TGGT1_253440 – putative cell-cycle-associated protein kinase SRPK in Toxoplasma gondii

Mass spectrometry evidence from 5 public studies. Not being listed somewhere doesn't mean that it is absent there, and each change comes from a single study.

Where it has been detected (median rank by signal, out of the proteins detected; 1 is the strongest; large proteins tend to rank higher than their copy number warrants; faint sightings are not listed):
- tachyzoites [rank 850 of 4400 (3 studies, 600 to 1200)]
- cultured cells [rank 870 of 2600 (1 study)]

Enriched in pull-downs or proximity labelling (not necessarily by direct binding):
- streptavidin pull-downs of biotinylated proteins from Toxoplasma gondii RH tachyzoites; TgTEP-TurboID vs wild type, 30 min biotin: 38x (n=3)